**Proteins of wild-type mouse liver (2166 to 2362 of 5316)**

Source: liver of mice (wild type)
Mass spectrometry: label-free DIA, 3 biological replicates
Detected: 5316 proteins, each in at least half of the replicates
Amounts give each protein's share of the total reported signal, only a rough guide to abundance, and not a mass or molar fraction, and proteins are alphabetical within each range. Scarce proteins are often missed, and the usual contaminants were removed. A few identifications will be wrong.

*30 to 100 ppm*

| symbol | protein id |
| --- | --- |
| Abcc4 | E9Q236 |
| Abcf2 | Q99LE6 |
| Abcg2 | Q7TMS5 |
| Abhd12 | Q99LR1 |
| Abraxas2 | Q3TCJ1 |
| Acnat2 | Q8BGG9 |
| Ada | P03958 |
| Add1 | Q9QYC0 |
| Adprs | Q8CG72 |
| Agt | P11859 |
| Aip | O08915 |
| Alg9 | Q8VDI9 |
| Amfr | Q9R049 |
| Ampd2 | Q9DBT5 |
| Anxa3 | O35639 |
| Apmap | Q9D7N9 |
| Apoa4 | P06728 |
| Araf | P04627 |
| Ate1 | Q9Z2A5 |
| Atp2b4 | Q6Q477 |
| Casp8 | O89110 |
| Cavin1 | O54724 |
| Ccar2 | Q8VDP4 |
| Cd2ap | Q9JLQ0 |
| Cdk5rap3 | Q99LM2 |
| Cdk6 | Q64261 |
| Cfi | Q61129 |
| Chchd4 | Q8VEA4 |
| Chmp5 | Q9D7S9 |
| Chpt1 | Q8C025 |
| Ckap5 | A2AGT5 |
| Cnpy3 | Q9DAU1 |
| Col1a2 | Q01149 |
| Col4a1 | P02463 |
| Col6a2 | Q02788 |
| Cox6c | Q9CPQ1 |
| Csk | P41241 |
| Cul1 | Q9WTX6 |
| Cul4b | A2A432 |
| Cyrib | Q921M7 |
| Dcakd | Q8BHC4 |
| Dctn1 | O08788 |
| Ddx19a | Q61655 |
| Dhodh | O35435 |
| Dis3 | Q9CSH3 |
| Dnajb2 | Q9QYI5 |
| Ecsit | Q9QZH6 |
| Eea1 | Q8BL66 |
| Eif2ak2 | Q03963 |
| Eif2b5 | Q8CHW4 |
| Eif2d | Q61211 |
| Enpp4 | Q8BTJ4 |
| Eps15l1 | Q60902 |
| Erg28 | Q9ERY9 |
| Erlec1 | Q8VEH8 |
| Ermp1 | Q3UVK0 |
| Exoc4 | O35382 |
| Fabp5 | Q05816 |
| Faf2 | Q3TDN2 |
| Fam91a1 | Q3UVG3 |
| Fdft1 | P53798 |
| Fmo4 | Q8VHG0 |
| Fn3krp | Q8K274 |
| Fxr1 | Q61584 |
| Gas2 | P11862 |
| Get4 | Q9D1H7 |
| Glyr1 | Q922P9 |
| Gmppa | Q922H4 |
| Gna13 | P27601 |
| Herc4 | Q6PAV2 |
| Hgs | Q99LI8 |
| Hnrnpul1 | Q8VDM6 |
| Hp1bp3 | Q3TEA8 |
| Hspa4l | P48722 |
| Iba57 | Q8CAK1 |
| Icam1 | P13597 |
| Ifih1 | Q8R5F7 |
| Ifit1 | Q64282 |
| Ints8 | Q80V86 |
| Irf3 | P70671 |
| Itga1 | Q3V3R4 |
| Jup | Q02257 |
| Kiaa1671 | Q8BRV5 |
| Kras | P32883 |
| Lcat | P16301 |
| Lhpp | Q9D7I5 |
| Lrrfip1 | Q3UZ39 |
| Maip1 | Q8BHE8 |
| Map2k2 | Q63932 |
| Map2k3 | O09110 |
| Mapk1 | P63085 |
| Mapkapk2 | P49138 |
| Mdp1 | Q9D967 |
| Mgat2 | Q921V5 |
| Mpi | Q924M7 |
| Mrpl2 | Q9D773 |
| Mrpl49 | Q9CQ40 |
| Mrpl50 | Q8VDT9 |
| Mrps10 | Q80ZK0 |
| Mrps21 | P58059 |
| Mrps26 | Q80ZS3 |
| Mrps34 | Q9JIK9 |
| Mrps5 | Q99N87 |
| Msrb2 | Q78J03 |
| Mta2 | Q9R190 |
| Mtnd5 | P03921 |
| Myh10 | Q61879 |
| Myo1d | Q5SYD0 |
| Nagk | Q9QZ08 |
| Nap1l4 | Q78ZA7 |
| Napg | Q9CWZ7 |
| Nat8 | Q9JIY7 |
| Nipsnap2 | O55126 |
| Nqo1 | Q64669 |
| Nudcd2 | Q9CQ48 |
| Nudt14 | Q9D142 |
| Numa1 | E9Q7G0 |
| Nup210 | Q9QY81 |
| Nup43 | P59235 |
| Oma1 | Q9D8H7 |
| Os9 | Q8K2C7 |
| Osbpl11 | Q8CI95 |
| Osbpl1a | Q91XL9 |
| Osgep | Q8BWU5 |
| Oxnad1 | Q8VE38 |
| P01878 | P01878 |
| Pak2 | Q8CIN4 |
| Pck2 | Q8BH04 |
| Pdcd5 | P56812 |
| Pdk1 | Q8BFP9 |
| Plbd2 | Q3TCN2 |
| Ppm1b | P36993 |
| Ppp1r8 | Q8R3G1 |
| Ppp4c | P97470 |
| Ppp4r2 | Q0VGB7 |
| Prkar2a | P12367 |
| Prp4k | Q61136 |
| Psmd4 | O35226 |
| Psme4 | Q5SSW2 |
| Ptpn1 | P35821 |
| Ptpn6 | P29351 |
| Ptrh2 | Q8R2Y8 |
| Pts | Q9R1Z7 |
| Rab32 | Q9CZE3 |
| Ranbp10 | Q6VN19 |
| Rars2 | Q3U186 |
| Rmc1 | Q8VC42 |
| Rps26 | P62855 |
| Ruvbl2 | Q9WTM5 |
| Safb2 | Q80YR5 |
| Sigirr | Q9JLZ8 |
| Slc25a21 | Q8BZ09 |
| Slc3a2 | P10852 |
| Smarca5 | Q91ZW3 |
| Smpd2 | O70572 |
| Snap23 | O09044 |
| Snap29 | Q9ERB0 |
| Snx1 | Q9WV80 |
| Snx27 | Q3UHD6 |
| Sorbs2 | Q3UTJ2 |
| Sp100 | O35892 |
| Ssbp1 | Q9CYR0 |
| Stat3 | P42227 |
| Stx12 | Q9ER00 |
| Tbrg4 | Q91YM4 |
| Them4 | Q3UUI3 |
| Thoc2 | B1AZI6 |
| Thop1 | Q8C1A5 |
| Tm9sf4 | Q8BH24 |
| Tmem120a | Q8C1E7 |
| Tmem38b | Q9DAV9 |
| Tmx1 | Q8VBT0 |
| Tmx2 | Q9D710 |
| Tnc | Q80YX1 |
| Tns1 | E9Q0S6 |
| Tns2 | Q8CGB6 |
| Tom1 | O88746 |
| Tomm22 | Q9CPQ3 |
| Trappc3 | O55013 |
| Tut7 | Q5BLK4 |
| Txndc17 | Q9CQM5 |
| Uba2 | Q9Z1F9 |
| Uba3 | Q8C878 |
| Ube2r2 | Q6ZWZ2 |
| Ube2z | Q3UE37 |
| Ubfd1 | Q78JW9 |
| Uck1 | P52623 |
| Usp9x | P70398 |
| Vps45 | P97390 |
| Wasf2 | Q8BH43 |
| Wdr91 | Q7TMQ7 |
| Xpo7 | Q9EPK7 |
| Yars2 | Q8BYL4 |
| Ykt6 | Q9CQW1 |
| Yme1l1 | O88967 |
| Zc3hav1 | Q3UPF5 |
| Zyx | Q62523 |